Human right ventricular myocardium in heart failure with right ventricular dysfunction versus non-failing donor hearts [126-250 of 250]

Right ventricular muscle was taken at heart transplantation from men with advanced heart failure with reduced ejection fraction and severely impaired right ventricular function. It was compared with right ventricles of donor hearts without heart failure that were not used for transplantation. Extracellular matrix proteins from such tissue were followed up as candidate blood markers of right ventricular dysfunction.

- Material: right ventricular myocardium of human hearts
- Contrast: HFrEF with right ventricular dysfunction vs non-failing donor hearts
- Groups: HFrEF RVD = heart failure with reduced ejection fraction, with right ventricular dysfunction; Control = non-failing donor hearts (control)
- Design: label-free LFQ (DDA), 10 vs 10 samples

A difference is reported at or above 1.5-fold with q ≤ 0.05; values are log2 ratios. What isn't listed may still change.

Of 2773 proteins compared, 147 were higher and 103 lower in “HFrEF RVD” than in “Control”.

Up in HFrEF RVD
- NEXN (Nexilin) [Q0ZGT2]	+1.1, 8/8 agree
- SERPINC1 (Antithrombin-III) [P01008]	+1.1, 10/10 agree
- TUBB2B (Tubulin beta-2B chain) [Q9BVA1]	+1.0, 10/10 agree
- HSPB1 (Heat shock protein beta-1) [P04792]	+1.0, 10/10 agree
- HNRNPM (Heterogeneous nuclear ribonucleoprotein M) [P52272]	+1.0, 10/10 agree
- VWA8 (von Willebrand factor A domain-containing protein 8) [A3KMH1]	+1.0, 9/10 agree
- SRM (Spermidine synthase) [P19623]	+1.0, 9/10 agree
- TAGLN (Transgelin) [Q01995]	+1.0, 10/10 agree
- CNN3 (Calponin-3) [Q15417]	+1.0, 10/10 agree
- HNMT (Histamine N-methyltransferase) [P50135]	+0.9, 7/9 agree
- RPS9 (Small ribosomal subunit protein uS4) [P46781]	+0.9, 6/6 agree
- TF (Serotransferrin) [P02787]	+0.9, 9/10 agree
- EHD3 (EH domain-containing protein 3) [Q9NZN3]	+0.9, 10/10 agree
- ENDOD1 (Endonuclease domain-containing 1 protein) [O94919]	+0.9, 10/10 agree
- SLC4A1 (Band 3 anion transport protein) [P02730]	+0.9, 9/10 agree
- CLTC (Clathrin heavy chain 1) [Q00610]	+0.9, 10/10 agree
- LMOD2 (Leiomodin-2) [Q6P5Q4]	+0.9, 10/10 agree
- HSPB2 (Heat shock protein beta-2) [Q16082]	+0.9, 9/10 agree
- VCAN (Versican core protein) [P13611]	+0.9, 9/10 agree
- SERPINF1 (Pigment epithelium-derived factor) [P36955]	+0.9, 9/10 agree
- RBP4 (Retinol-binding protein 4) [P02753]	+0.9, 10/10 agree
- PRELP (Prolargin) [P51888]	+0.9, 9/10 agree
- CFD (Complement factor D) [P00746]	+0.9, 8/10 agree
- UNG (Uracil-DNA glycosylase) [P13051]	+0.9, 8/8 agree
- ZYX (Zyxin) [Q15942]	+0.9, 10/10 agree
- TUFM (Elongation factor Tu, mitochondrial) [P49411]	+0.9, 9/10 agree
- COL18A1 (Collagen alpha-1(XVIII) chain) [P39060]	+0.9, 8/10 agree
- CA1 (Carbonic anhydrase 1) [P00915]	+0.9, 9/10 agree
- MXRA7 (Matrix-remodeling-associated protein 7) [P84157]	+0.9, 9/9 agree
- AHSG (Alpha-2-HS-glycoprotein) [P02765]	+0.9, 10/10 agree
- MYO1C (Unconventional myosin-Ic) [O00159]	+0.9, 9/10 agree
- HRG (Histidine-rich glycoprotein) [P04196]	+0.8, 8/10 agree
- ROCK2 (Rho-associated protein kinase 2) [O75116]	+0.8, 10/10 agree
- OPA1 (Dynamin-like GTPase OPA1, mitochondrial) [O60313]	+0.8, 10/10 agree
- CAMK2D (Calcium/calmodulin-dependent protein kinase type II subunit delta) [Q13557]	+0.8, 10/10 agree
- SNCA (Alpha-synuclein) [P37840]	+0.8, 10/10 agree
- PALM2AKAP2 (PALM2-AKAP2 fusion protein) [Q9Y2D5]	+0.8, 10/10 agree
- SART3 (Spliceosome associated factor 3, U4/U6 recycling protein) [Q15020]	+0.8, 7/7 agree
- CSRP1 (Cysteine and glycine-rich protein 1) [P21291]	+0.8, 10/10 agree
- BAG6 (Large proline-rich protein BAG6) [P46379]	+0.8, 9/10 agree
- PTPN1 (Tyrosine-protein phosphatase non-receptor type 1) [P18031]	+0.8, 10/10 agree
- FGF1 (Fibroblast growth factor 1) [P05230]	+0.8, 10/10 agree
- HBB (Hemoglobin subunit beta) [P68871]	+0.8, 10/10 agree
- CRIP2 (Cysteine-rich protein 2) [P52943]	+0.8, 9/10 agree
- CSNK2A1/CSNK2A3 (Casein kinase II subunit alpha) [P68400]	+0.8, 10/10 agree
- RTN4 (Reticulon-4) [Q9NQC3]	+0.8, 8/10 agree
- TPCN1 (Two pore channel protein 1) [Q9ULQ1]	+0.7, 7/7 agree
- ITGB5 (Integrin beta-5) [P18084]	+0.7, 10/10 agree
- GUK1 (Guanylate kinase) [Q16774]	+0.7, 10/10 agree
- KPNA4 (Importin subunit alpha-3) [O00629]	+0.7, 10/10 agree
- LUM (Lumican) [P51884]	+0.7, 9/10 agree
- PPID (Peptidyl-prolyl cis-trans isomerase D) [Q08752]	+0.7, 10/10 agree
- MAP1B (Microtubule-associated protein 1B) [P46821]	+0.7, 10/10 agree
- ACTN1 (Alpha-actinin-1) [P12814]	+0.7, 10/10 agree
- YWHAQ (14-3-3 protein theta) [P27348]	+0.7, 10/10 agree
- ALDH3A2 (Aldehyde dehydrogenase family 3 member A2) [P51648]	+0.7, 10/10 agree
- SGTA (Small glutamine-rich tetratricopeptide repeat-containing protein alpha) [O43765]	+0.7, 10/10 agree
- ALB (Albumin) [P02768]	+0.7, 9/10 agree
- RPS16 (Small ribosomal subunit protein uS9) [P62249]	+0.7, 10/10 agree
- DNAJA2 (DnaJ homolog subfamily A member 2) [O60884]	+0.7, 10/10 agree
- SLC25A5 (ADP/ATP translocase 2) [P05141]	+0.7, 10/10 agree
- SERPINH1 (Serpin H1) [P50454]	+0.7, 10/10 agree
- KNG1 (Kininogen-1) [P01042]	+0.7, 9/10 agree
- OXCT1 (Succinyl-CoA:3-ketoacid coenzyme A transferase 1, mitochondrial) [P55809]	+0.7, 10/10 agree
- NIPSNAP2 (Protein NipSnap homolog 2) [O75323]	+0.7, 10/10 agree
- C2 (Complement C2) [P06681]	+0.7, 9/10 agree
- DBNL (Drebrin-like protein) [Q9UJU6]	+0.7, 10/10 agree
- PEF1 (Peflin) [Q9UBV8]	+0.7, 10/10 agree
- CTTN (Src substrate cortactin) [Q14247]	+0.7, 10/10 agree
- CACNA2D1 (Voltage-dependent calcium channel subunit alpha-2/delta-1) [P54289]	+0.7, 10/10 agree
- ASMTL (Probable bifunctional dTTP/UTP pyrophosphatase/methyltransferase protein) [O95671]	+0.7, 10/10 agree
- SKIC2 (Superkiller complex protein 2) [Q15477]	+0.7, 9/9 agree
- SERPINF2 (Alpha-2-antiplasmin) [P08697]	+0.6, 10/10 agree
- APOC3 (Apolipoprotein C-III) [P02656]	+0.6, 10/10 agree
- LPP (Lipoma-preferred partner) [Q93052]	+0.6, 9/10 agree
- MAP4 (Microtubule-associated protein 4) [P27816]	+0.6, 10/10 agree
- PGM5 (Phosphoglucomutase-like protein 5) [Q15124]	+0.6, 10/10 agree
- LDHD (Probable D-lactate dehydrogenase, mitochondrial) [Q86WU2]	+0.6, 10/10 agree
- EARS2 (Nondiscriminating glutamyl-tRNA synthetase EARS2, mitochondrial) [Q5JPH6]	+0.6, 10/10 agree
- TMLHE (Trimethyllysine dioxygenase, mitochondrial) [Q9NVH6]	+0.6, 9/10 agree
- RRAS2 (Ras-related protein R-Ras2) [P62070]	+0.6, 10/10 agree
- KDSR (3-ketodihydrosphingosine reductase) [Q06136]	+0.6, 10/10 agree
- WIPI1 (WD repeat domain phosphoinositide-interacting protein 1) [Q5MNZ9]	+0.6, 9/9 agree
- VSNL1 (Visinin-like protein 1) [P62760]	+0.6, 10/10 agree
- NUBPL (Iron-sulfur cluster transfer protein NUBPL) [Q8TB37]	+0.6, 10/10 agree

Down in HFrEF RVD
- F13A1 (Coagulation factor XIII A chain) [P00488]	-0.7, 9/10 agree
- ANXA3 (Annexin A3) [P12429]	-0.7, 10/10 agree
- ACSL1 (Long-chain-fatty-acid--CoA ligase 1) [P33121]	-0.7, 10/10 agree
- TST (Thiosulfate sulfurtransferase) [Q16762]	-0.7, 10/10 agree
- GSTM2 (Glutathione S-transferase Mu 2) [P28161]	-0.7, 9/10 agree
- CES2 (Cocaine esterase) [O00748]	-0.7, 10/10 agree
- SGCG (Gamma-sarcoglycan) [Q13326]	-0.7, 9/10 agree
- ACADVL (Very long-chain specific acyl-CoA dehydrogenase, mitochondrial) [P49748]	-0.7, 10/10 agree
- PALLD (Palladin) [Q8WX93]	-0.7, 10/10 agree
- NAPRT (Nicotinate phosphoribosyltransferase) [Q6XQN6]	-0.7, 10/10 agree
- ATP1B1 (Sodium/potassium-transporting ATPase subunit beta-1) [P05026]	-0.7, 10/10 agree
- ASAH1 (Acid ceramidase) [Q13510]	-0.7, 10/10 agree
- CD36 (Platelet glycoprotein 4) [P16671]	-0.7, 10/10 agree
- NDUFB4 (NADH dehydrogenase [ubiquinone] 1 beta subcomplex subunit 4) [O95168]	-0.7, 9/10 agree
- NDUFB9 (NADH dehydrogenase [ubiquinone] 1 beta subcomplex subunit 9) [Q9Y6M9]	-0.6, 10/10 agree
- IDH1 (Isocitrate dehydrogenase [NADP] cytoplasmic) [O75874]	-0.6, 10/10 agree
- PARVB (Beta-parvin) [Q9HBI1]	-0.6, 9/10 agree
- NDUFB8 (NADH dehydrogenase [ubiquinone] 1 beta subcomplex subunit 8, mitochondrial) [O95169]	-0.6, 10/10 agree
- IDH2 (Isocitrate dehydrogenase [NADP], mitochondrial) [P48735]	-0.6, 10/10 agree
- NID2 (Nidogen-2) [Q14112]	-0.6, 10/10 agree
- LGALS3 (Galectin-3) [P17931]	-0.6, 9/10 agree
- ALDOC (Fructose-bisphosphate aldolase C) [P09972]	-0.6, 9/10 agree
- MYBPC3 (Myosin-binding protein C, cardiac-type) [Q14896]	-0.6, 10/10 agree
- TMEM143 (Transmembrane protein 143) [Q96AN5]	-0.6, 10/10 agree
- APOBEC2 (C->U-editing enzyme APOBEC-2) [Q9Y235]	-0.6, 10/10 agree
- WARS1 (Tryptophan--tRNA ligase, cytoplasmic) [P23381]	-0.6, 10/10 agree
- HINT1 (Adenosine 5'-monophosphoramidase HINT1) [P49773]	-0.6, 9/10 agree
- PRDX5 (Peroxiredoxin-5, mitochondrial) [P30044]	-0.6, 10/10 agree
- ME2 (NAD-dependent malic enzyme, mitochondrial) [P23368]	-0.6, 10/10 agree
- BCAM (Basal cell adhesion molecule) [P50895]	-0.6, 9/10 agree
- ATP5MK (ATP synthase F(0) complex subunit k, mitochondrial) [Q96IX5]	-0.6, 9/10 agree
- FABP5 (Fatty acid-binding protein 5) [Q01469]	-0.6, 10/10 agree
- CYRIB (CYFIP-related Rac1 interactor B) [Q9NUQ9]	-0.6, 10/10 agree
- STOML2 (Stomatin-like protein 2, mitochondrial) [Q9UJZ1]	-0.6, 9/10 agree
- MT-ND5 (NADH-ubiquinone oxidoreductase chain 5) [P03915]	-0.6, 10/10 agree
- ISOC1 (Isochorismatase domain-containing protein 1) [Q96CN7]	-0.6, 10/10 agree
- FTH1 (Ferritin heavy chain) [P02794]	-0.6, 10/10 agree
- RDX (Radixin) [P35241]	-0.6, 10/10 agree
- PRDX6 (Peroxiredoxin-6) [P30041]	-0.6, 10/10 agree
- NDUFS3 (NADH dehydrogenase [ubiquinone] iron-sulfur protein 3, mitochondrial) [O75489]	-0.6, 9/10 agree